**LYRM2 – LYR motif-containing protein 2, Homo sapiens**

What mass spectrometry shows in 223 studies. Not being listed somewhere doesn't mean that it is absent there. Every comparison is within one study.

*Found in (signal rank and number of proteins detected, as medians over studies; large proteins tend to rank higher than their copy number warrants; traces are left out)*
• iPSC-derived dopaminergic neurons [no. 740 of 8800 (1 study)]
• double-positive cells [no. 1500 of 5800 (1 study)]
• neurons [no. 1500 of 5800 (1 study)]
• telencephalic organoids [no. 2200 of 5900 (1 study)]
• MIA PaCa-2 cells [no. 2800 of 7800 (2 studies, 860 to 4800)]
• Flp-In 293 cells [no. 2900 of 7700 (1 study)]
• MM.1S cells [no. 2800 of 6800 (5 studies, 2400 to 5400)]
• neural progenitor cells [no. 2800 of 6500 (2 studies, 1400 to 4100)]
• mobilized peripheral blood CD34+ cells [no. 3100 of 8300 (1 study)]
• HEK293 cells [no. 3000 of 7100 (25 studies, middle half 2300 to 3500)]
• T-REx-293 cells [no. 3000 of 7100 (2 studies, 3000 to 3100)]
• HEK293 Flp-In cells [no. 3400 of 8400 (1 study)]
• bladder cancer cell lines [no. 2600 of 4900 (1 study)]
• A2780 cells [no. 3200 of 7600 (2 studies, 2800 to 3600)]
• MD55A3 cells [no. 3200 of 7700 (1 study)]
• diffuse intrinsic pontine glioma cells [no. 2100 of 3300 (1 study)]
• leukemic stem/progenitor cells [no. 3300 of 7800 (1 study)]
• pancreatic cancer cells [no. 2400 of 4000 (1 study)]
• H460 cells [no. 3000 of 6500 (1 study)]
• WaGa cells (Homo sapiens with Merkel cell polyomavirus) [no. 2500 of 4200 (1 study)]
• iPSC-derived astrocytes [no. 3000 of 6000 (2 studies, 2800 to 3200)]
• CD4+ T cells [no. 3500 of 7700 (1 study)]
• Huh7 cells [no. 3600 of 7900 (4 studies, 2500 to 5300)]
• NCI-H292 cells [no. 3100 of 6000 (1 study)]
• SW480 cells [no. 3700 of 8200 (4 studies, 2700 to 5200)]
• BLM cells [no. 3600 of 7700 (1 study)]
• iPSC-derived neurons [no. 3500 of 7500 (2 studies, 2600 to 4500)]
• heart [no. 2700 of 4200 (1 study)]
• 22Rv1 cells [no. 3600 of 7300 (1 study)]
• left ventricle [no. 3200 of 5800 (2 studies, 2700 to 3600)]
• bone marrow plasma cells [no. 2600 of 3900 (1 study)]
• HCT116 cells [no. 3900 of 8500 (6 studies, 3200 to 7500)]
• MDA-MB-468 cells [no. 3900 of 8200 (2 studies, 2900 to 4900)]
• MEG-01 cells [no. 3700 of 7400 (1 study)]
• THP-1 macrophages [no. 3200 of 5500 (3 studies, 2200 to 3600)]
• 293T cells (Homo sapiens with Severe acute respiratory syndrome coronavirus 2) [no. 3800 of 7600 (1 study)]
• HT-1080 cells [no. 3100 of 5000 (1 study)]
• prostate cancer cells [no. 4300 of 9600 (1 study)]
• kidney cortex [no. 3500 of 6200 (1 study)]
• 293T cells [no. 3900 of 7600 (1 study)]
• Jurkat cells [no. 3900 of 7500 (5 studies, 3000 to 5400)]
• HEK293A cells [no. 3000 of 4400 (1 study)]
• ovarian tumor [no. 4300 of 8900 (1 study)]
• pericytes (Homo sapiens with Severe acute respiratory syndrome coronavirus 2) [no. 3700 of 6500 (1 study)]
• BE(2)-C cells [no. 3900 of 7400 (1 study)]
• pancreatic neuroendocrine neoplasm [no. 3800 of 7000 (1 study)]
• lymphoma cell lines [no. 4400 of 9100 (1 study)]
• brain endothelial cells [no. 4200 of 8500 (1 study)]
• aortic endothelial cells [no. 4300 of 8600 (1 study)]
• SK-MEL-2 cells [no. 3800 of 6600 (1 study)]
• UM-UC-3 cells [no. 3300 of 5200 (1 study)]
• LNCaP cells [no. 4400 of 8800 (1 study)]
• blood outgrowth endothelial cells [no. 4200 of 8300 (1 study)]
• HEK293T cells [no. 4000 of 7300 (12 studies, middle half 3200 to 5100)]
• lung adenocarcinoma cells [no. 3900 of 7100 (2 studies, 3400 to 4500)]
• pericytes (Homo sapiens with Human immunodeficiency virus 1 with Severe acute respiratory syndrome coronavirus 2) [no. 3800 of 6500 (1 study)]
• CD4+ CAR-T cells [no. 3300 of 5100 (1 study)]
• K562 cells [no. 4100 of 7700 (5 studies, 3200 to 5300)]
• Huh7 cells (Homo sapiens with Severe acute respiratory syndrome coronavirus 2) [no. 4100 of 7600 (1 study)]
• N/TERT-1 keratinocytes [no. 3900 of 6900 (1 study)]
• KMS-34 cells [no. 3200 of 4700 (1 study)]
• VCaP cells [no. 4100 of 7100 (1 study)]
• SH-SY5Y cells [no. 4500 of 8400 (7 studies, 2900 to 5700)]
• mammary xenograft tumor (Homo sapiens with Mus musculus) [no. 4400 of 8100 (1 study)]
• hepatocytes [no. 3500 of 5100 (1 study)]
• A431 cells [no. 4400 of 8000 (2 studies, 3700 to 5000)]
• SK-MEL-147 cells [no. 4400 of 8000 (1 study)]
• BT-549 cells [no. 4100 of 7000 (1 study)]
• right atrium [no. 3500 of 5200 (1 study)]
• IMR-90 cells [no. 4300 of 7500 (1 study)]
• MCF7 cells [no. 4400 of 7800 (9 studies, middle half 3900 to 4900)]
• LPS141 cells [no. 4500 of 8200 (1 study)]
• kidney endothelial cells [no. 4600 of 8500 (1 study)]
• HepG2 cells [no. 4500 of 8200 (5 studies, 2800 to 5200)]
• NCI-H1975 cells [no. 4500 of 7900 (1 study)]
• RD cells [no. 4400 of 7700 (2 studies, 3300 to 5600)]
• HEL cells [no. 3700 of 5500 (1 study)]
• iPSC-derived macrophages [no. 4800 of 9100 (1 study)]
• glioma stem cells [no. 4300 of 7000 (1 study)]
• interventricular septum [no. 3800 of 5400 (1 study)]
• liver endothelial cells [no. 4700 of 8400 (1 study)]
• breast tumor [no. 4200 of 6700 (1 study)]
• HAP1 cells [no. 4500 of 7600 (5 studies, 3700 to 5100)]
• pancreatic islets [no. 4400 of 6900 (1 study)]
• 1321N1 cells [no. 5500 of 11000 (1 study)]
• U-87 MG cells [no. 4700 of 7900 (2 studies, 4400 to 4900)]
• pericytes [no. 4300 of 6500 (1 study)]
• embryonic stem cells [no. 5100 of 9200 (2 studies, 4800 to 5400)]
• A375 cells [no. 4800 of 8000 (4 studies, 3300 to 5500)]
• Huh7 cells (Homo sapiens with MERS coronavirus) [no. 4400 of 6900 (1 study)]
• THP-1 cells [no. 4300 of 6400 (1 study)]
• OVCAR-8 cells [no. 4400 of 6600 (1 study)]
• WM239A cells [no. 4500 of 7200 (1 study)]
• T47D cells [no. 4500 of 6900 (1 study)]
• EBC-1 cells [no. 4500 of 7100 (1 study)]
• tumor [no. 4300 of 6200 (1 study)]
• PANC-1 cells [no. 5000 of 8600 (1 study)]
• HUVEC [no. 5000 of 8500 (1 study)]
• cardiac endothelial cells [no. 5000 of 8400 (1 study)]
• TT cells [no. 4900 of 8100 (1 study)]
• liver sinusoidal endothelial cells [no. 4500 of 6800 (1 study)]
• cerebral organoids [no. 4300 of 6100 (1 study)]
• MCF10A cells [no. 5000 of 8300 (2 studies, 4400 to 5500)]
• umbilical vein endothelial cells [no. 4500 of 6700 (1 study)]
• lung endothelial cells [no. 5100 of 8500 (1 study)]
• embryoid bodies [no. 4700 of 7200 (1 study)]
• induced neurons [no. 4800 of 7600 (3 studies, 3900 to 6500)]
• Merkel cell carcinoma xenograft tumor (Homo sapiens with Mus musculus) [no. 5700 of 11000 (1 study)]
• EA.hy926 cells [no. 4900 of 7900 (2 studies, 4600 to 5200)]
• endothelial colony forming cells [no. 5100 of 8300 (1 study)]
• proximal tubular epithelial cells [no. 4400 of 6400 (1 study)]
• iPSC-derived astrocytes (Homo sapiens with JC polyomavirus) [no. 4800 of 7600 (1 study)]
• QBI-293 cells [no. 4700 of 7000 (1 study)]
• MDA-MB-231 cells [no. 4900 of 7500 (4 studies, 2900 to 6300)]
• DLD-1 cells [no. 5500 of 9300 (2 studies)]
• SW1463 cells [no. 5300 of 8600 (1 study)]
• SW620 cells [no. 4900 of 7200 (2 studies, 4300 to 5500)]
• melanoma [no. 4900 of 7300 (1 study)]
• colorectal tumor [no. 5800 of 10000 (1 study)]
• foreskin fibroblasts [no. 4900 of 7200 (1 study)]
• U2OS cells [no. 5400 of 8700 (1 study)]
• RKO cells [no. 4900 of 7000 (1 study)]
• cultured cancer cells [no. 5400 of 8300 (1 study)]
• kidney tubular epithelial cells [no. 5700 of 9200 (1 study)]
• MV4-11 cells [no. 5400 of 8100 (2 studies, 4500 to 6200)]
• PC-3 cells [no. 5500 of 8300 (2 studies, 5000 to 5900)]
• HMy2.C1R cells [no. 5300 of 7700 (1 study)]
• lung [no. 6000 of 9800 (2 studies, 5800 to 6100)]
• SEM cells [no. 5400 of 8100 (1 study)]
• LS180 cells [no. 6400 of 11000 (1 study)]
• RC-K8 cells [no. 5500 of 7800 (1 study)]
• D283 Med cells [no. 6000 of 9600 (1 study)]
• OPM-2 cells [no. 5600 of 8100 (1 study)]
• iPSC-derived cardiomyocytes [no. 7300 of 11000 (1 study)]

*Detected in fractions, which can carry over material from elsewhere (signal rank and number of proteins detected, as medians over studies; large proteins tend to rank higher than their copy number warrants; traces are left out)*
• HEK293T cells, mitochondria [no. 660 of 2800 (3 studies, 650 to 680)]
• HEK293 cells, mitochondria [no. 1100 of 4400 (2 studies, 440 to 1700)]

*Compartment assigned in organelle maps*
• mitochondrion [U2OS cells, NCI-H1975 cells, NCI-H727 cells, Flp-In 293 cells, MRC-5 cells, fibroblasts, HEK293 cells, A549 cells]

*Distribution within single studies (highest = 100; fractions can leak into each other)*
• PLC/PRF/5 cells 100, HLF cells 81, HepG2 cells 52, HLE cells 51, down to SNU-182 cells 14
• BLM cells 100, K562 cells 93, MCF7 cells 68, SK-MEL-147 cells 65, down to NCI-H2030 cells 18

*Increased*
• primary B cells isolated from human peripheral blood and cultured; EBV infection (2 days) vs uninfected: 1.4× (n=3)
• primary B cells isolated from human peripheral blood and cultured; EBV infection (4 days) vs uninfected: 1.8× (n=3)
• primary B cells isolated from human peripheral blood and cultured; EBV infection (7 days) vs uninfected: 1.6× (n=3)
• primary B cells isolated from human peripheral blood and cultured; EBV infection (14 days) vs uninfected: 1.7× (n=3)
• primary B cells isolated from human peripheral blood and cultured; EBV infection (28 days) vs uninfected: 1.6× (n=3)
• surgically resected breast tissue from patients with triple-negative breast cancer; triple-negative breast tumor vs matched adjacent non-tumor tissue: 2.7× (n=9)
• CT5-3hTERT cancer-associated fibroblast spheroids; omipalisib vs DMSO: 1.5× (n=3)
• embryoid bodies differentiated from human hi12 iPSCs vs human hi12 induced pluripotent stem cells; embryoid bodies vs iPSCs: 1.8× (n=3)
• human HEK293T cells; CerS6-Flag transfection vs empty vector: 2.1× (n=4)
• human HEK293T cells; chronic heat stress 39 °C for 1 day vs 37 °C, wild type: 1.6× (n=3)
• human HMC3 microglial cells; Torin2 (24 h) vs DMSO: 1.6× (n=3)
• human hiPSC-derived Ngn2-induced neurons vs human hiPSCs; Ngn2-induced neurons (18 days) vs hiPSCs: 9.4× (n=2)
• human iPSC-derived cells carrying doxycycline-inducible NGN2, cultured feeder-free; day 7 of neuronal induction vs undifferentiated iPSCs: 2.2× (n=3)
• human iPSC-derived cells carrying doxycycline-inducible NGN2, cultured feeder-free; day 14 of neuronal induction vs undifferentiated iPSCs: 2.5× (n=3)
• human Ff-I01 iPSCs differentiated into hepatocyte-like cells in 2D culture; day 13 of differentiation vs day 0 iPSCs: 2× (n=3)
• human Ff-I01 iPSCs differentiated into hepatocyte-like cells in 2D culture; day 17 of differentiation vs day 0 iPSCs: 6.5× (n=2)
• human Ff-I01 iPSCs differentiated into hepatocyte-like cells in 2D culture; day 21 of differentiation vs day 0 iPSCs: 3.1× (n=3)
• human K029A melanoma cells; chronic BRAF-inhibitor resistant vs parental, both DMSO-treated: 1.5× (n=3)
• human LX2 hepatic stellate cells; A-83-01 vs no inhibitor, both with TGFb: 1.6× (n=3)
• human MCF7 breast cancer cells; STARD7 shRNA knockdown vs control shRNA: 1.7× (n=3)
• human MCF7 breast cancer cells; tamoxifen-resistant (TAMR) vs parental, both serum-starved and unstimulated: 1.5× (n=3)
• human MM.1S multiple myeloma cells; E14 (1 µM, 18 h) vs DMSO: 2.1× (n=4)
• human PANC-1 pancreatic cancer cells; RMC-7977 (168 h) vs DMSO: 2× (n=3)
• in vitro differentiated human SGBS adipocytes; rosiglitazone vs DMSO (8 days): 1.6× (n=3)
• in vitro differentiated human SGBS adipocytes; 10 µM TBBPS vs DMSO (8 days): 1.6× (n=4)
• human SH-SY5Y neuroblastoma cells; retinoic acid in 10% FBS for 6 days vs undifferentiated: 1.5× (n=3)
• human SH-SY5Y neuroblastoma cells; differentiation for 10 days vs undifferentiated, wild type: 1.5× (n=3)
• PMA-differentiated human THP-1 macrophages; MVA infection with cytosine arabinoside (12 h) vs mock-infected (12 h): 1.3× (n=2)
• PMA-differentiated human THP-1 macrophages vs human THP-1 cells; PMA-differentiated M0 macrophages vs undifferentiated THP-1 monocytes: 1.6× (n=3)
• human UM-Chor1 chordoma cells expressing Cas9; TBXT-inhibiting DARPin D4 vs control DARPin E3_5, both with non-targeting sgRNA: 3.8× (n=3)

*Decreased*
• human Calu-3 cells; SARS-CoV-2 infection (24 h) vs mock: 1.4× (n=3)
• laser-microdissected epithelial cells from human fallopian tube lesions and high-grade serous carcinoma; STIL vs FOXJ1-negative epithelium: 2.6× (n=8)
• human HCC827 lung adenocarcinoma cells; gefitinib-resistant HCC827/GR vs parental HCC827: 1.9× (n=3)
• human HCT116 cells; indisulam (24 h) vs DMSO: 1.6× (n=6)
• human HEK293 Flp-In T-REx cells; ATP5MG-tFT expression vs no fusion protein: quantified only in no fusion (n=4)
• human HEK cells with inducible His-tagged SPG7; doxycycline-induced SPG7 E409Q vs uninduced (DMSO): 1.7× (n=5)
• human HEK293T cells; chronic heat stress 39 °C for 4 days vs 37 °C, Hsp90β knockout: 1.5× (n=3)
• human MCF-7 breast cancer cells FACS-sorted from 3D spheroids; co-culture with neural progenitor cells vs spheroids alone: 1.8× (n=4)
• human MDA-MB-231 breast cancer cells; palbociclib (7 days) vs DMSO, in serum-containing medium: 1.4× (n=2)
• human MDA-MB-231 breast cancer cells; palbociclib (7 days) vs DMSO, serum-free medium for the last 24 h: 1.4× (n=3)
• human MDA-MB-231 triple-negative breast cancer cells; TR-57 (150 nM, 48 h) vs DMSO vehicle: quantified only in DMSO control (n=11)
• human PC3 prostate cancer cells vs human RWPE-1 benign prostate epithelial cells; PC3 prostate cancer cells vs benign RWPE-1 cells, both in MEM: 3.5× (n=3)
• human RD embryonal rhabdomyosarcoma cells; STAU1 knockdown vs control: 1.9× (n=3)
• human RPE1 cells arrested in G1 with palbociclib; palbociclib 6 days vs 2 days: 1.4× (n=3)
• human U251 glioblastoma cells under continuous temozolomide treatment; temozolomide for 6 days vs untreated: 1.5× (n=5)
• human WaGa Merkel cell carcinoma cells; TA shRNA knockdown vs no knockdown, both with doxycycline for 9 days: 1.7× (n=3)

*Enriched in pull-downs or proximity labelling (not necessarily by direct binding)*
• antibody-guided proximity-labeling pull-downs from human HEK293T cells; anti-SSBP1 antibody vs control IgG: quantified only in SSBP1 antibody (n=3)
• anti-FLAG pull-downs from human HEK293T cells; NDUFAB1-FLAG pull-down vs wild-type control pull-down: 160× (n=3)

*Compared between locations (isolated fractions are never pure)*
• Homo sapiens CD4+ T cells; membrane/organelle fraction vs cytosol, resting cells: 6.2× higher (n=3)
• Homo sapiens; HepG2 cells vs PH5CH hepatocytes: 1.9× higher (n=3)
• Homo sapiens; HLE cells vs PH5CH hepatocytes: 1.8× higher (n=3)
• Homo sapiens; hiPS cells vs HEK293 cells, both carrying inducible KRAB-dCas9: 10× lower (n=3)
• human neural stem cells; nucleus vs whole cell input: 1.9× lower (n=4)
• human neural stem cells; nucleus vs cytosol: 1.9× lower (n=4)